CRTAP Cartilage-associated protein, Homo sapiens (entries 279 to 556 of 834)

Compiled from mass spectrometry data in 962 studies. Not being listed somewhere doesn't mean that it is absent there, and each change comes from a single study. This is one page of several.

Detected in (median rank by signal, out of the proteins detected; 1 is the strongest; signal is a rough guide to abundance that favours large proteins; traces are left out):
• cerebral organoids | rank 1900 of 5700 (8 studies, middle half 1100 to 2800)
• myospheres | rank 1200 of 2500 (1 study)
• head and neck squamous cell carcinoma tumor | rank 2400 of 9200 (1 study)
• SK-N-SH cells (Homo sapiens with West Nile virus) | rank 1400 of 3200 (1 study)
• lung adenocarcinoma cells | rank 2100 of 7100 (2 studies, 1800 to 2300)
• THP-1 cells (Homo sapiens with Mycobacterium marinum) | rank 1400 of 3100 (1 study)
• melanoma | rank 2100 of 7300 (3 studies, 700 to 2200)
• HMEC-1 cells | rank 1400 of 3300 (1 study)
• trophoblast stem cells | rank 1800 of 5200 (2 studies, 1600 to 2000)
• 293T cells (Homo sapiens with Severe acute respiratory syndrome coronavirus 2) | rank 2200 of 7600 (1 study)
• hepatocyte spheroids | rank 1400 of 3100 (1 study)
• LX-2 cells | rank 2100 of 7300 (2 studies, 2000 to 2300)
• pluripotent stem cells | rank 1900 of 5600 (1 study)
• NIH:OVCAR-3 cells | rank 1800 of 4900 (1 study)
• MDA-MB-436 cells | rank 1000 of 1600 (1 study)
• HEK293 cells | rank 2100 of 6800 (37 studies, middle half 1700 to 2400)
• semen | rank 1100 of 1800 (1 study)
• WPMY-1 cells | rank 1400 of 3100 (1 study)
• teratoma | rank 1500 of 3400 (1 study)
• MCF10A cells | rank 2000 of 6300 (7 studies, 1100 to 2800)
• VM-Cub-1 cells | rank 1300 of 2400 (1 study)
• UM-UC-3 cells | rank 1700 of 4100 (2 studies, 1000 to 2300)
• Mono-Mac-6 cells | rank 2000 of 6000 (1 study)
• induced hepatocytes | rank 2000 of 5900 (1 study)
• KCNR cells | rank 2400 of 8700 (1 study)
• NCI-H838 cells | rank 1400 of 3100 (1 study)
• A549 cells (Homo sapiens with Simian adenovirus Y25 with Severe acute respiratory syndrome coronavirus 2) | rank 2100 of 6400 (1 study)
• hepatocyte-like cells | rank 1500 of 3300 (1 study)
• QBI-293 cells | rank 2200 of 7000 (1 study)
• synovial membrane | rank 2200 of 7000 (1 study)
• SNU-423 cells | rank 2100 of 6600 (1 study)
• A549 cells | rank 2200 of 6700 (22 studies, middle half 1900 to 2900)
• A549 cells (Homo sapiens with Influenza A virus) | rank 2200 of 7100 (4 studies, 2000 to 3200)
• RT-112 cells | rank 1300 of 2600 (2 studies, 1100 to 1600)
• MKN45 cells | rank 1300 of 2400 (1 study)
• MelJuSo cells | rank 1900 of 5000 (2 studies, 1600 to 2200)
• NB1 cells | rank 2400 of 8300 (2 studies, 1900 to 2900)
• stem cell-derived cardiomyocyte aggregates | rank 1700 of 4000 (1 study)
• HT-1080 cells | rank 1900 of 5000 (5 studies, 1100 to 2700)
• Flp-In T-REx 293 cells | rank 2500 of 8300 (1 study)
• 293T cells | rank 2000 of 5400 (2 studies, 1900 to 2100)
• lymphoma cell lines | rank 2600 of 9100 (1 study)
• neural progenitor cells | rank 2300 of 7300 (3 studies, 1600 to 2800)
• HL-60 cells | rank 2100 of 5700 (3 studies, 1800 to 3500)
• LM3 cells | rank 2000 of 5300 (1 study)
• HAP1 cells | rank 2300 of 7100 (11 studies, middle half 1700 to 2800)
• epidermis of skin equivalent | rank 1700 of 3700 (1 study)
• hepatic progenitor cells | rank 1600 of 3400 (1 study)
• iPSC-derived cardiomyocyte differentiation culture | rank 1800 of 4400 (1 study)
• Huh7 cells (Homo sapiens with Severe acute respiratory syndrome coronavirus 2) | rank 2100 of 5900 (2 studies, 1600 to 2600)
• differentiated neurons | rank 1600 of 3200 (1 study)
• high-grade glioma | rank 1900 of 4600 (1 study)
• diffuse intrinsic pontine glioma cells | rank 1400 of 2600 (1 study)
• LM2 cells | rank 2400 of 7400 (1 study)
• MD55A3 cells | rank 2500 of 7700 (1 study)
• occipital artery | rank 1800 of 4200 (1 study)
• BeWo b30 cells | rank 1800 of 4000 (1 study)
• H226 cells | rank 1600 of 3100 (1 study)
• SK-N-BE(2) cells | rank 2300 of 6600 (2 studies, 2000 to 2600)
• A549-hACE2 cells | rank 2300 of 6700 (1 study)
• Ishikawa cells | rank 2100 of 5400 (2 studies, 110 to 4100)
• C1R cells | rank 1400 of 2200 (1 study)
• H1299 cells | rank 2400 of 7300 (3 studies, 2000 to 2900)
• GSC456 glioblastoma stem cells | rank 2400 of 7000 (1 study)
• SK-N-BE(2) cells (Homo sapiens with Human alphaherpesvirus 3) | rank 2200 of 5600 (1 study)
• iPS cells | rank 1800 of 3800 (4 studies, 1600 to 2000)
• bile duct | rank 2000 of 4600 (1 study)
• KM12SM cells | rank 2400 of 6700 (1 study)
• HEK293 Flp-In cells | rank 2700 of 8400 (1 study)
• liver metastasis | rank 2400 of 7000 (1 study)
• HK-2 cells | rank 2000 of 4600 (2 studies, 1500 to 2400)
• COR-L24 cells | rank 2700 of 8500 (1 study)
• temporal artery | rank 1900 of 4200 (1 study)
• ACH-3P cells | rank 1500 of 2600 (1 study)
• U1 cells (Homo sapiens with Human immunodeficiency virus 1) | rank 2300 of 6400 (1 study)
• placenta | rank 1500 of 2500 (1 study)
• luminal progenitor cells | rank 2200 of 5800 (1 study)
• SUM159PT cells | rank 2200 of 5600 (5 studies, 770 to 2600)
• tumor pericytes | rank 2200 of 5600 (1 study)
• Merkel cell carcinoma xenograft tumor (Homo sapiens with Mus musculus) | rank 3000 of 11000 (1 study)
• pancreatic stroma | rank 2100 of 5300 (1 study)
• A549-hACE2 cells (Homo sapiens with Severe acute respiratory syndrome coronavirus 2) | rank 2400 of 6700 (1 study)
• RKO cells | rank 2500 of 7000 (5 studies, 1600 to 3400)
• iPSC-derived retinal pigment epithelium | rank 2600 of 7600 (1 study)
• HEK293T cells | rank 2200 of 5700 (37 studies, middle half 1700 to 2700)
• skin organoid epidermis | rank 2500 of 7100 (1 study)
• amnion | rank 1400 of 2100 (1 study)
• adipocytes | rank 1800 of 3700 (2 studies, 1100 to 2600)
• OCI cells | rank 1600 of 2900 (1 study)
• NCI-H2030 cells | rank 2200 of 5600 (2 studies, 1900 to 2600)
• gastric cancer cell lines | rank 2600 of 7500 (1 study)
• breast tumor | rank 2000 of 4500 (4 studies, 1100 to 2400)
• BxPC-3 cells | rank 1500 of 2400 (1 study)
• glioblastoma tumor | rank 1700 of 3100 (1 study)
• internal thoracic artery endothelial cells | rank 1700 of 3000 (1 study)
• skin | rank 1900 of 3800 (4 studies, 1600 to 2700)
• TT cells | rank 2700 of 8100 (1 study)
• SW480 cells | rank 2500 of 6900 (7 studies, 1400 to 4100)
• Caki-2 cells | rank 1700 of 3300 (1 study)
• EBC-1 cells | rank 2600 of 7100 (1 study)
• KM12L4a cells | rank 2300 of 5600 (1 study)
• SET-2 cells | rank 2400 of 5900 (1 study)
• H9 embryonic stem cells | rank 2100 of 4600 (1 study)
• NCI-H1568 cells | rank 2600 of 7200 (1 study)
• trophectoderm-like cells | rank 2900 of 8600 (1 study)
• MDA-MB-415 cells | rank 2000 of 4000 (1 study)
• stem cell-derived cerebral organoids | rank 2300 of 5600 (1 study)
• HFF cells infected with parasites (Toxoplasma gondii with Homo sapiens) | rank 2000 of 4000 (1 study)
• AC16 cells (Homo sapiens with Severe acute respiratory syndrome coronavirus 2) | rank 2100 of 4400 (1 study)
• kidney cortex | rank 1800 of 3100 (1 study)
• TEX cells | rank 2600 of 6800 (1 study)
• A549-ACE2 cells (Homo sapiens with Severe acute respiratory syndrome-related coronavirus) | rank 2400 of 5700 (1 study)
• sperm | rank 2600 of 6800 (2 studies, 1700 to 3500)
• SU-DIPGXIII cells | rank 1600 of 2600 (1 study)
• ML-2 cells | rank 2400 of 5800 (1 study)
• SU.86.86 cells | rank 2800 of 7900 (1 study)
• Kasumi-1 cells | rank 2100 of 4500 (3 studies, 2000 to 3100)
• N/TERT keratinocytes | rank 2200 of 4700 (1 study)
• AGS cells | rank 2300 of 5300 (3 studies, 2200 to 3800)
• monocyte-derived macrophages | rank 2400 of 5800 (5 studies, 820 to 3100)
• AML cells | rank 2500 of 6300 (2 studies, 1300 to 3800)
• HPDE cells | rank 1600 of 2500 (1 study)
• A549-ACE2 cells (Homo sapiens with Severe acute respiratory syndrome coronavirus 2) | rank 2400 of 5700 (3 studies, 1900 to 2500)
• sonicate fluid | rank 1700 of 2700 (1 study)
• lung microvascular endothelial cells | rank 2200 of 4600 (1 study)
• subcutaneous adipose tissue | rank 2300 of 4800 (2 studies, 1900 to 2600)
• ME-1 cells | rank 2500 of 5800 (1 study)
• SK-MEL-239 cells | rank 2300 of 4700 (1 study)
• A549 cells (Homo sapiens with Severe acute respiratory syndrome coronavirus 2) | rank 2600 of 6000 (2 studies, 2000 to 3100)
• KM12C cells | rank 2700 of 6800 (1 study)
• A549-ACE2 cells | rank 2500 of 5700 (3 studies, 1500 to 2700)
• HEL92.1.7 cells | rank 2500 of 5800 (1 study)
• prostate cancer cells | rank 3000 of 8400 (2 studies, 2100 to 4000)
• HCT116 cells | rank 2500 of 5800 (25 studies, middle half 2200 to 3000)
• CD4+ T cells | rank 2900 of 7700 (1 study)
• PLB-985 cells | rank 2600 of 5900 (1 study)
• pancreatic tumor epithelium | rank 1900 of 3200 (1 study)
• OCI-AML3 cells | rank 2400 of 5100 (2 studies, 2000 to 2800)
• K562 cells | rank 2600 of 6100 (21 studies, middle half 2000 to 3100)
• carotid atherosclerotic plaque | rank 2200 of 4400 (1 study)
• UMRC-2 cells | rank 1700 of 2400 (1 study)
• AML blasts | rank 2600 of 5800 (2 studies, 2000 to 3100)
• UPMD2 cells | rank 1900 of 3200 (1 study)
• neural stem cell spheroids | rank 1800 of 2600 (1 study)
• thoracic aorta | rank 2800 of 6800 (1 study)
• acute myeloid leukemia cells | rank 2200 of 4300 (1 study)
• OMM2.5 cells | rank 2000 of 3400 (1 study)
• SK-N-SH cells (Homo sapiens with Severe acute respiratory syndrome coronavirus 2) | rank 2300 of 4600 (1 study)
• skull | rank 2200 of 4200 (2 studies)
• peripheral blood leukemia cells | rank 2600 of 5600 (3 studies, 2600 to 3200)
• leukemic stem/progenitor cells | rank 3000 of 7800 (1 study)
• urothelial cells | rank 3000 of 7500 (1 study)
• enteroids | rank 2700 of 6300 (1 study)
• platelets | rank 2100 of 3500 (2 studies, 1700 to 2400)
• lung | rank 3000 of 7300 (4 studies, 2400 to 3500)
• iPSC-derived macrophages | rank 2500 of 5300 (3 studies, 1800 to 2500)
• cultured cancer cells | rank 3200 of 8300 (1 study)
• HCT-15 cells | rank 2700 of 5900 (2 studies, 2400 to 2900)
• HLE-B3 cells | rank 2400 of 4600 (1 study)
• mammary epithelial and breast cancer cell lines | rank 2300 of 4300 (1 study)
• C3A cells | rank 2100 of 3400 (1 study)
• urothelial cells (Homo sapiens with BK polyomavirus) | rank 3000 of 7500 (1 study)
• DLD-1 cells | rank 2900 of 6800 (4 studies, 1900 to 3900)
• jejunal enteroids | rank 2900 of 6700 (1 study)
• melanoma tumor | rank 1800 of 2700 (1 study)
• Calu-3 cells (Homo sapiens with Severe acute respiratory syndrome coronavirus 2) | rank 3000 of 7400 (3 studies, 2600 to 4100)
• HaCaT cells (Homo sapiens with Human alphaherpesvirus 1) | rank 2900 of 6600 (1 study)
• H4 neuroglioma cells | rank 2100 of 3500 (1 study)
• ERα-CALUX cells | rank 2400 of 4700 (1 study)
• UPMM2 cells | rank 1900 of 3000 (1 study)
• endometrium | rank 2200 of 4000 (1 study)
• Hep3B2.1-7 cells | rank 2900 of 6600 (1 study)
• MM.1S cells | rank 3000 of 7100 (2 studies, 2300 to 3700)
• ChiPS4 cells | rank 2200 of 3900 (1 study)
• SW1990 cells | rank 3000 of 7000 (1 study)
• UPMM3 cells | rank 2000 of 3200 (1 study)
• T47D cells | rank 2500 of 4800 (3 studies, 840 to 4000)
• T-ALL cells | rank 3100 of 7500 (1 study)
• naive pluripotent stem cells | rank 2400 of 4300 (1 study)
• BT-20 cells | rank 2800 of 6000 (2 studies, 2000 to 3600)
• 92-1 cells | rank 2000 of 2900 (1 study)
• hepatocytes | rank 2300 of 4000 (4 studies, 1400 to 2600)
• iPSC-derived neuronal cells | rank 3200 of 7600 (1 study)
• brain | rank 2600 of 5100 (1 study)
• BT-474 cells | rank 3100 of 7300 (2 studies, 2400 to 3900)
• LNCaP cells | rank 2900 of 6300 (4 studies, 2500 to 3500)
• HEK293T cells (Homo sapiens with Severe acute respiratory syndrome coronavirus 2) | rank 2600 of 5200 (1 study)
• Caco-2 cells | rank 3100 of 7400 (1 study)
• medulloblastoma tumor | rank 3300 of 8300 (1 study)
• kidney organoids | rank 2300 of 3800 (2 studies, 2100 to 2400)
• HSB-2 cells | rank 2100 of 3300 (1 study)
• low-grade serous ovarian carcinoma cell lines | rank 2700 of 5500 (1 study)
• JJN-3 cells | rank 3400 of 8400 (1 study)
• Caco-2 cells (Homo sapiens with Severe acute respiratory syndrome coronavirus 2) | rank 3200 of 7400 (1 study)
• ovarian carcinoma | rank 2500 of 4400 (1 study)
• HCC1937 cells | rank 2400 of 4100 (1 study)
• iPSC-derived midbrain progenitor cells | rank 3100 of 6700 (1 study)
• induced neurons | rank 3300 of 7600 (3 studies, 2400 to 4400)
• jejunal mucosa | rank 3000 of 6400 (1 study)
• MOLM-13 cells | rank 3300 of 7600 (2 studies, 3100 to 3500)
• PSN1 cells | rank 3600 of 8900 (1 study)
• pancreas | rank 3000 of 6400 (2 studies, 1600 to 4400)
• UT-7 cells | rank 2900 of 5900 (1 study)
• HUVEC-CS cells | rank 2900 of 5900 (1 study)
• RC-K8 cells | rank 3400 of 7800 (1 study)
• HepAD38 cells | rank 2500 of 4400 (1 study)
• mobilized peripheral blood CD34+ cells | rank 3500 of 8300 (1 study)
• SKM-1 cells | rank 3000 of 6000 (1 study)
• medulloblastoma | rank 3400 of 7700 (2 studies, 3300 to 3400)
• metastatic pancreatic ductal adenocarcinoma tumor | rank 3200 of 7000 (1 study)
• lung tumor | rank 3200 of 6800 (2 studies, 1800 to 4700)
• microglia | rank 3300 of 7200 (1 study)
• NCI-H660 cells | rank 3800 of 9500 (1 study)
• liver | rank 2800 of 5000 (12 studies, middle half 2200 to 3400)
• Ewing sarcoma xenograft tumors (Homo sapiens with Mus musculus) | rank 2900 of 5600 (1 study)
• OCI-AML5 cells | rank 3000 of 5900 (1 study)
• iPSC-derived dopaminergic neurons | rank 3700 of 8800 (1 study)
• OCI-AML2 cells | rank 2800 of 5200 (2 studies, 2700 to 3000)
• urothelial tumoroids | rank 2400 of 3800 (1 study)
• MV4-11 cells | rank 3300 of 7000 (4 studies, 3000 to 4400)
• A549 cells (Homo sapiens with Influenza B virus) | rank 2900 of 5300 (1 study)
• craniopharyngioma | rank 2400 of 3600 (1 study)
• OVCAR-8 cells | rank 3200 of 6300 (2 studies, 2900 to 3400)
• iPSC-derived microglia | rank 3200 of 6700 (2 studies, 2800 to 3700)
• EOL-1 cells | rank 3000 of 5900 (1 study)
• urothelial tumor cells | rank 2400 of 3700 (1 study)
• anterior lens capsule | rank 3000 of 5500 (1 study)
• PL-21 cells | rank 3000 of 5700 (1 study)
• LNCaP AI cells | rank 3300 of 6700 (1 study)
• Calu-3 cells | rank 3500 of 7400 (2 studies, 2700 to 4200)
• iPSC-derived neurons | rank 3300 of 6800 (6 studies, 1000 to 5500)
• H441 cells | rank 3600 of 7700 (2 studies, 2700 to 4500)
• SNU-C5 cells | rank 3600 of 8000 (1 study)
• BE(2)-C cells | rank 3500 of 7400 (1 study)
• SNU-C5 cells (Homo sapiens with Escherichia coli) | rank 3900 of 9100 (1 study)
• NALM-6 cells | rank 3700 of 8100 (1 study)
• SCC13 cells | rank 2700 of 4400 (1 study)
• LS180 cells | rank 4200 of 11000 (1 study)
• pancreatic neuroendocrine neoplasm | rank 3400 of 7000 (1 study)
• KBM-7 cells | rank 3600 of 7500 (1 study)
• MDA-MB-468 cells | rank 3800 of 8800 (2 studies, 3600 to 4100)
• KG-1 cells | rank 3200 of 6000 (1 study)
• pancreatic islets | rank 3100 of 5800 (2 studies, 3000 to 3300)
• HaCaT cells | rank 3800 of 8400 (3 studies, 2600 to 4000)
• colorectal cancer organoids | rank 3300 of 6400 (1 study)
• OKF6/TERT1 cells | rank 2700 of 4100 (1 study)
• RS4;11 cells | rank 3200 of 5800 (1 study)
• HBEC3-KT cells | rank 2800 of 4600 (1 study)
• cardiac organoids | rank 3000 of 5200 (2 studies, 2700 to 3400)
• HT-29 cells | rank 3800 of 8300 (4 studies, 3200 to 4400)
• stem cell-derived islets | rank 2900 of 4700 (1 study)
• colon organoids | rank 3700 of 7500 (1 study)
• exocrine pancreas parenchyma | rank 3300 of 5900 (1 study)
• vertebra | rank 3200 of 5700 (1 study)
• pelvis | rank 3100 of 5400 (1 study)
• RPMI-8226 cells | rank 3400 of 6200 (2 studies, 3000 to 3800)
• Ramos cells | rank 3200 of 5500 (2 studies, 3000 to 3400)
• colorectal tumor | rank 2700 of 4000 (3 studies, 1800 to 2900)
• HPAC cells | rank 3400 of 6100 (1 study)
• MCF7 cells | rank 3700 of 7200 (13 studies, middle half 2200 to 3900)
• iPSC-derived neural cells | rank 4000 of 8300 (1 study)
• double-positive cells | rank 3300 of 5800 (1 study)
• urinary bladder | rank 2900 of 4600 (1 study)
• MEG-01 cells | rank 3700 of 7300 (2 studies, 3600 to 3900)
• cultured breast cell line | rank 3700 of 6900 (1 study)
• brain organoids (Homo sapiens with Oropouche virus) | rank 3200 of 5200 (1 study)
• KG-1a cells | rank 3400 of 6000 (1 study)
• LS1034 cells | rank 3900 of 7900 (1 study)
• NB4 cells | rank 3400 of 6000 (1 study)
• peripheral blood AML blasts | rank 3300 of 5500 (1 study)
• CD34+ bone marrow cells | rank 2900 of 4100 (1 study)
• SIG-M5 cells | rank 3400 of 5800 (1 study)
• 22Rv1 cells | rank 3400 of 5900 (4 studies, 2000 to 5000)
• D283 Med cells | rank 4400 of 9600 (1 study)
• SK-N-BE(2)-C cells | rank 3100 of 4700 (1 study)
• skull bone marrow | rank 3000 of 4300 (1 study)
• MDA-MB-231-LM2 cells | rank 3400 of 5600 (1 study)
• breast | rank 3700 of 6600 (2 studies, 3600 to 3800)